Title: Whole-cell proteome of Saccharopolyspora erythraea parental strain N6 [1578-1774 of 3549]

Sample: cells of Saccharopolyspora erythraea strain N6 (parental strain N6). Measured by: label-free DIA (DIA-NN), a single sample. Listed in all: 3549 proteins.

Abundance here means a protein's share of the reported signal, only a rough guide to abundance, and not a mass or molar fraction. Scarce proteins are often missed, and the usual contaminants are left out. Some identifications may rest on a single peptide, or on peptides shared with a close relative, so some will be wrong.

symbol	description	amount (ppm)
GCM10009533_64260	Uncharacterized protein	65
GCM10009533_46200	DUF2637 domain_containing protein OtherID_A4FQK4_gene_SACE_7171	65
rsmG	Ribosomal RNA small subunit methyltransferase G	65
GCM10009533_58250	Cellulose_binding protein OtherID_A4FKN2_gene_SACE_5369	65
GCM10009533_12530	Abortive infection protein OtherID_A4FF05_gene_SACE_3355	65
GCM10009533_03690	SURF1_like protein OtherID_A4FA24_gene_SACE_1577	65
GCM10009533_03540	Transmembrane protein OtherID_A4FA39_gene_SACE_1594	65
GCM10009533_34080	Uncharacterized protein	65
GCM10009533_10500	CBS domain_containing protein OtherID_A4FEF9_gene_SACE_3157	65
GCM10009533_52390	Class I SAM_dependent methyltransferase OtherID_A4FR21_gene_SACE_7340	65
GCM10009533_45440	DUF4236 domain_containing protein	65
GCM10009533_39030	HTH cro_C1_type domain_containing protein OtherID_A4F7C1_gene_SACE_0600	65
GCM10009533_71490	Aminoglycoside phosphotransferase domain_containing protein OtherID_A4FHL7_gene_SACE_4273	65
GCM10009533_31140	ABC transporter ATP_binding protein	65
GCM10009533_58090	Thioesterase family protein OtherID_A4FKP8_gene_SACE_5385	65
GCM10009533_12220	Sulfite oxidase_like oxidoreductase OtherID_A4FEX2_gene_SACE_3322	65
GCM10009533_31910	TetR_AcrR family transcriptional regulator OtherID_A4FHG0_gene_SACE_4216	64
GCM10009533_00370	Neutral zinc metallopeptidase OtherID_A4FMW5_gene_lpqM	64
GCM10009533_56580	ADP_ribosylglycohydrolase OtherID_A4FPN4_gene_SACE_6845	64
GCM10009533_30420	Plasmid pRiA4b Orf3_like domain_containing protein	64
GCM10009533_16160	PrsW family intramembrane metalloprotease OtherID_A4FF87_gene_SACE_3438	64
GCM10009533_53840	Glycosyltransferase 2_like domain_containing protein OtherID_A4FLF2_gene_SACE_5692	64
GCM10009533_65550	YbbD head domain_containing protein	64
GCM10009533_45610	Nitroreductase family protein OtherID_A4F6F5_gene_tdsD	64
GCM10009533_24190	ArgE_DapE family deacylase OtherID_A4FP47_gene_SACE_6656	64
GCM10009533_52690	SRPBCC domain_containing protein OtherID_A4FQZ6_gene_SACE_7313	64
GCM10009533_28390	DUF2127 domain_containing protein	64
GCM10009533_38170	DeoR_GlpR family DNA_binding transcription regulator OtherID_A4FNR0_gene_SACE_6516	64
GCM10009533_00030	DUF3558 domain_containing protein OtherID_A4FMZ8_gene_SACE_6250	64
GCM10009533_21600	L_lysine N6_monooxygenase MbtG OtherID_A4FE36_gene_SACE_3033	64
GCM10009533_70500	GntR family transcriptional regulator OtherID_A4FCV1_gene_SACE_2585	64
GCM10009533_43500	Aldo_keto reductase OtherID_A4FBX7_gene_SACE_2247	63
GCM10009533_28910	NADH_quinone oxidoreductase subunit M OtherID_A4FPS9_gene_nuoM	63
GCM10009533_32950	nitric oxide dioxygenase	63
eryC1	Erythromycin biosynthesis sensory transduction protein EryC1	63
GCM10009533_10200	DUF4097 family beta strand repeat_containing protein OtherID_A4FM12_gene_SACE_5904	63
GCM10009533_28330	Glutaredoxin family protein OtherID_A4FPY6_gene_SACE_6949	63
GCM10009533_68580	BTAD domain_containing putative transcriptional regulator OtherID_A4FKK2_gene_SACE_5339	63
GCM10009533_03670	protein_tyrosine_phosphatase OtherID_A4FA26_gene_SACE_1579	63
GCM10009533_13620	Acetolactate synthase large subunit OtherID_A4FGK4_gene_ilvX	63
GCM10009533_35700	DUF4352 domain_containing protein OtherID_A4F689_gene_SACE_0211	63
GCM10009533_30020	ABC transporter ATP_binding protein OtherID_A4F813_gene_SACE_0847	63
GCM10009533_63880	SRPBCC family protein OtherID_A4FKH4_gene_SACE_5310	63
rsmH	Ribosomal RNA small subunit methyltransferase H OtherID_A4FLX5_gene_rsmH	62
GCM10009533_56710	Site_2 protease family protein OtherID_A4FNK9_gene_SACE_6465	62
GCM10009533_12660	Glycosyltransferase 87 family protein OtherID_A4FGU5_gene_SACE_3999	62
cdsA	Phosphatidate cytidylyltransferase	62
GCM10009533_15820	Oxygenase MpaB family protein OtherID_A4FFC1_gene_SACE_3472	62
GCM10009533_50630	GNAT family N_acetyltransferase OtherID_A4F6M2_gene_SACE_0347	62
GCM10009533_17830	DMATS family aromatic prenyltransferase	62
GCM10009533_18570	GntR family transcriptional regulator	62
uvrC	UvrABC system protein C OtherID_A4FBL9_gene_uvrC	62
GCM10009533_41190	Dioxygenase OtherID_A4F5P2_gene_SACE_0013	62
GCM10009533_41390	GNAT family N_acetyltransferase OtherID_A4FR68_gene_SACE_7387	62
GCM10009533_02240	Manganese transport regulator OtherID_A4FMC9_gene_SACE_6030	62
uppP	Undecaprenyl_diphosphatase	62
GCM10009533_26470	Arsenate reductase ArsC OtherID_A4FK12_gene_SACE_5142	62
GCM10009533_59850	TetR_AcrR family transcriptional regulator OtherID_A4FJD0_gene_SACE_4889	62
GCM10009533_37830	SAM_dependent methyltransferase OtherID_A4FNU2_gene_SACE_6549	62
GCM10009533_42080	DUF1918 domain_containing protein OtherID_A4FQ89_gene_SACE_7053	62
GCM10009533_57470	Nuclease SbcCD subunit C OtherID_A4F8B2_gene_sbcC	61
GCM10009533_39760	CGNR zinc finger domain_containing protein	61
GCM10009533_31120	ABC transporter ATP_binding protein OtherID_A4FNC7_gene_SACE_6382	61
GCM10009533_40380	Response regulator transcription factor OtherID_A4F926_gene_SACE_1225	61
GCM10009533_38250	Peptidase M48 domain_containing protein OtherID_A4F744_gene_SACE_0522	61
GCM10009533_00310	DUF3817 domain_containing protein	61
GCM10009533_60520	Cytochrome ubiquinol oxidase subunit I OtherID_A4F621_gene_SACE_0142	61
GCM10009533_31170	DUF6104 family protein OtherID_A4FND3_gene_SACE_6388	61
GCM10009533_71640	DNA_3_methyladenine glycosylase I OtherID_A4F8I4_gene_tag	61
GCM10009533_28880	NADH_quinone oxidoreductase subunit J	61
GCM10009533_24120	DUF3558 domain_containing protein OtherID_A4FP54_gene_SACE_6663	61
mtrA	DNA_binding response regulator MtrA OtherID_A4FNJ2_gene_mtrA	61
GCM10009533_23200	FAD_dependent oxidoreductase OtherID_A4FPE2_gene_SACE_6751	61
GCM10009533_66260	Helix_turn_helix domain_containing protein OtherID_A4FE04_gene_SACE_3001	61
GCM10009533_05030	Uma2 family endonuclease OtherID_A4F9P4_gene_SACE_1447	61
GCM10009533_23320	HD Cas3_type domain_containing protein OtherID_A4FPC9_gene_SACE_6738	61
SACE_6970	Uncharacterized protein	61
GCM10009533_38400	Molybdopterin_dependent oxidoreductase OtherID_A4F759_gene_SACE_0537	61
GCM10009533_19150	Alpha_beta hydrolase OtherID_A4FG05_gene_SACE_3708	60
GCM10009533_19790	SDR family oxidoreductase OtherID_A4FFU5_gene_SACE_3646	60
yaaA	Peroxide stress protein YaaA OtherID_A4FM48_gene_SACE_5940	60
SACE_2003	Diguanylate cyclase_phosphodiesterase (GGDEF & EAL domains) with PAS_PAC sensor(S)	60
GCM10009533_03880	Cytosine_specific methyltransferase	60
GCM10009533_12350	Spermidine synthase OtherID_A4FEY6_gene_SACE_3336	60
GCM10009533_49120	Methyltransferase type 11 domain_containing protein OtherID_A4FD20_gene_SACE_2662	60
fahA_1	fumarylacetoacetase OtherID_A4FGN8_gene_fahA	60
pstC	Phosphate transport system permease protein	60
GCM10009533_58490	S_methyl_5_thioribose_1_phosphate isomerase OtherID_A4FFQ7_gene_gcn3	60
GCM10009533_38800	AMP_binding protein OtherID_A4F799_gene_SACE_0578	60
GCM10009533_22820	Helix_turn_helix transcriptional regulator	60
lexA	LexA repressor	60
bioQ	TetR family transcriptional regulator BioQ OtherID_A4FIS5_gene_SACE_4682	60
GCM10009533_24410	Uncharacterized protein	60
GCM10009533_61790	YbaB_EbfC DNA_binding family protein OtherID_A4FDT5_gene_SACE_2932	60
GCM10009533_25520	Aspartate aminotransferase family protein OtherID_A4FIR6_gene_SACE_4673	60
GCM10009533_60600	DUF2470 domain_containing protein OtherID_A4F613_gene_SACE_0134	60
GCM10009533_44150	TetR_AcrR family transcriptional regulator OtherID_A4FDN2_gene_SACE_2879	59
GCM10009533_63100	Glycerol_3_phosphate dehydrogenase OtherID_A4F7H8_gene_glpD	59
GCM10009533_30010	ABC transporter permease OtherID_A4F812_gene_SACE_0846	59
rsgA_1	Ribosome small subunit_dependent GTPase A OtherID_A4FNI1_gene_SACE_6436	59
GCM10009533_28570	DUF4229 domain_containing protein OtherID_A4FPW3_gene_SACE_6925	59
GCM10009533_03500	NlpC_P60 domain_containing protein OtherID_A4FA43_gene_SACE_1598	59
dut	Deoxyuridine 5_triphosphate nucleotidohydrolase	59
GCM10009533_46040	NUDIX domain_containing protein	59
GCM10009533_23610	Sigma_70 family RNA polymerase sigma factor	59
GCM10009533_09250	Uncharacterized protein	59
rsmI	Ribosomal RNA small subunit methyltransferase I OtherID_A4F7V9_gene_rsmI	59
GCM10009533_20280	Protein kinase domain_containing protein OtherID_A4FBH3_gene_SACE_2091	59
GCM10009533_30990	Acyl_[acyl_carrier_protein] dehydrogenase MbtN OtherID_A4FNB4_gene_SACE_6369	59
GCM10009533_10630	DUF6545 domain_containing protein OtherID_A4FEH2_gene_SACE_3171	59
GCM10009533_32080	Sigma_B regulation protein RsbU (Phosphoserine phosphatase) OtherID_A4FHE2_gene_SACE_4198	59
GCM10009533_48750	TauD_TfdA family dioxygenase OtherID_A4FD55_gene_SACE_2698	59
GCM10009533_54940	DUF305 domain_containing protein OtherID_A4FN49_gene_SACE_6302	59
nagA	N_acetylglucosamine_6_phosphate deacetylase OtherID_A4FQL7_gene_nagA	59
GCM10009533_45760	50S ribosome_binding GTPase OtherID_A4F6H1_gene_SACE_0296	59
GCM10009533_64610	Alpha_beta hydrolase OtherID_A4FCS3_gene_SACE_2557	59
GCM10009533_02680	GNAT family N_acetyltransferase OtherID_A4FM96_gene_SACE_5991	58
mptB_2	Polyprenol phosphomannose_dependent alpha 1,6 mannosyltransferase MptB OtherID_A4FAF2_gene_SACE_1709	58
GCM10009533_01730	ESX secretion_associated protein EspG OtherID_A4FMH9_gene_SACE_6081	58
GCM10009533_67270	Putative restriction endonuclease domain_containing protein OtherID_A4F8F8_gene_SACE_1001	58
GCM10009533_03150	TIGR03618 family F420_dependent PPOX class oxidoreductase OtherID_A4FM51_gene_SACE_5943	58
GCM10009533_10280	Tetratricopeptide repeat protein OtherID_A4FM19_gene_SACE_5911	58
GCM10009533_04820	ADP_ribosylglycohydrolase OtherID_A4F9R4_gene_draG1	58
GCM10009533_03730	TIGR02677 family protein	58
SACE_3721	Geranyl diphosphate 2-C-methyltransferase	58
yvcK	Putative gluconeogenesis factor OtherID_A4FBM1_gene_SACE_2140	58
GCM10009533_45780	TetR_AcrR family transcriptional regulator OtherID_A4F6H3_gene_SACE_0298	58
htpX	Protease HtpX homolog OtherID_A4FPS3_gene_htpX	58
GCM10009533_16270	3_oxoacyl_ACP reductase FabG OtherID_A4FF76_gene_SACE_3426	58
lhgO	L_2_hydroxyglutarate oxidase OtherID_A4FB37_gene_SACE_1951	58
GCM10009533_55460	SPFH domain_containing protein OtherID_A4FD08_gene_SACE_2650	57
GCM10009533_20910	Glycosyl hydrolase_like 10 domain_containing protein OtherID_A4FBN4_gene_SACE_2153	57
cobC	Aminotransferase OtherID_A4FA28_gene_cobC	57
GCM10009533_65850	BtrH N_terminal domain_containing protein OtherID_A4FJ73_gene_SACE_4833	57
pssA	CDP_diacylglycerol__serine O_phosphatidyltransferase	57
GCM10009533_42700	DUF445 domain_containing protein OtherID_A4FQ31_gene_SACE_6994	57
GCM10009533_34000	DNA 3_5 helicase	57
GCM10009533_40010	peptidyl_tRNA hydrolase OtherID_A4F8Z0_gene_SACE_1189	57
GCM10009533_20630	SGNH_GDSL hydrolase family protein OtherID_A4FBK7_gene_SACE_2126	57
hppD	4_hydroxyphenylpyruvate dioxygenase OtherID_A4F864_gene_hpd3	57
GCM10009533_17340	CaiB_BaiF CoA_transferase family protein OtherID_A4FAZ6_gene_SACE_1910	57
GCM10009533_50230	DUF3099 domain_containing protein OtherID_A4FAN3_gene_SACE_1792	57
GCM10009533_62820	PHP domain_containing protein OtherID_A4F8L2_gene_SACE_1055	57
whiB	Transcriptional regulator WhiB	56
GCM10009533_26030	GNAT family N_acetyltransferase OtherID_A4FK53_gene_SACE_5184	56
GCM10009533_62020	Secreted protein OtherID_A4FF22_gene_SACE_3372	56
GCM10009533_38190	ESX secretion_associated protein EspG OtherID_A4FNQ8_gene_SACE_6514	56
GCM10009533_34400	N_acetyltransferase domain_containing protein OtherID_A4F8S2_gene_SACE_1116	56
GCM10009533_46980	Helix_turn_helix transcriptional regulator OtherID_A4FQC6_gene_SACE_7092	56
GCM10009533_69530	Response regulator transcription factor	56
avtA	Valine_pyruvate aminotransferase OtherID_A0ABN1D9L9_gene_GCM10009533_41380	56
GCM10009533_18510	Amidase OtherID_A4FG69_gene_SACE_3773	56
GCM10009533_67400	DUF2520 domain_containing protein OtherID_A4F6S9_gene_SACE_0405	56
GCM10009533_30370	TIGR02677 family protein	56
SACE_6721	Integral membrane protein	56
pgsA	CDP_diacylglycerol__glycerol_3_phosphate 3_phosphatidyltransferase OtherID_A4FLY9_gene_SACE_5881	56
GCM10009533_69780	PH domain_containing protein OtherID_A4FNP4_gene_SACE_6500	56
GCM10009533_00760	Uncharacterized protein	55
mmsA	methylmalonate_semialdehyde dehydrogenase (CoA acylating) OtherID_A4FK54_gene_mmsA3	55
GCM10009533_56560	TNT domain_containing protein OtherID_A4FPN2_gene_SACE_6843	55
truB	tRNA pseudouridine synthase B	55
GCM10009533_58040	TetR_AcrR family transcriptional regulator OtherID_A4FKQ3_gene_SACE_5390	55
GCM10009533_49520	Metal ABC transporter ATP_binding protein OtherID_A4F6X6_gene_fhuC	55
GCM10009533_66710	Uncharacterized protein	55
GCM10009533_67330	Iron chelate uptake ABC transporter family permease subunit OtherID_A4F6T5_gene_fepD	55
GCM10009533_32930	MarR family transcriptional regulator OtherID_A4FQN7_gene_SACE_7204	55
GCM10009533_12920	DUF4239 domain_containing protein OtherID_A4FGS0_gene_SACE_3974	55
GCM10009533_10190	Toxin_antitoxin system HicB family antitoxin OtherID_A4FM11_gene_SACE_5903	55
GCM10009533_17890	Cold shock domain_containing protein OtherID_A4FB50_gene_SACE_1965	55
GCM10009533_34670	Shedu protein SduA C_terminal domain_containing protein	55
GCM10009533_38850	DUF2218 domain_containing protein OtherID_A4F7A4_gene_SACE_0583	55
GCM10009533_53950	Glycerol operon regulatory protein OtherID_A4FIS0_gene_SACE_4677	55
soxR	Redox_sensitive transcriptional activator SoxR OtherID_A4FLM4_gene_soxR	54
GCM10009533_46860	Thioredoxin family protein OtherID_A4FQD8_gene_trxA4	54
GCM10009533_50040	Trk system potassium uptake protein TrkA OtherID_A4FAQ1_gene_trkA	54
GCM10009533_00550	Glycosyltransferase family 4 protein OtherID_A4FMU8_gene_SACE_6200	54
rnhB	Ribonuclease HII	54
GCM10009533_18130	Amino acid permease OtherID_A4FB72_gene_SACE_1987	54
GCM10009533_01350	DUF1648 domain_containing protein	54
SACE_1438	DNA_directed DNA polymerase	54
GCM10009533_11010	Ldh family oxidoreductase OtherID_A4FEK8_gene_SACE_3208	54
pglW	BREX system serine_threonine kinase PglW	54
GCM10009533_38380	XdhC family protein OtherID_A4F757_gene_SACE_0535	53
GCM10009533_40080	ATP_dependent helicase DinG	53
GCM10009533_70940	Zinc finger CGNR domain_containing protein OtherID_A4FHJ2_gene_SACE_4248	53
GCM10009533_23620	Anti_sigma_D factor RsdA sigma factor binding region domain_containing protein	53
recG	Probable DNA 3_5 helicase RecG	53
GCM10009533_69490	ABC transporter substrate_binding protein OtherID_A4F8F0_gene_SACE_0993	53
GCM10009533_68590	NAD(P)_binding domain_containing protein OtherID_A4FKK3_gene_SACE_5340	53
GCM10009533_19420	Uncharacterized protein	53
GCM10009533_16370	FAD_dependent oxidoreductase OtherID_A4FF66_gene_SACE_3416	53
SACE_4940	Mannitol_1_phosphate 5_dehydrogenase	53
GCM10009533_60890	ABC transporter permease OtherID_A4F7H4_gene_SACE_0654	53
GCM10009533_46400	Aminopyrimidine aminohydrolase OtherID_A4FQI4_gene_SACE_7151	53
GCM10009533_16550	Ribonuclease D OtherID_A4FAS0_gene_SACE_1832	53
SACE_4137	FAD_binding monooxygenase, PheA_TfdB family OtherID_Q5VKR2_gene_GCM10009533_39230	53
GCM10009533_49320	Adenine DNA glycosylase OtherID_A4F6V6_gene_mutY	53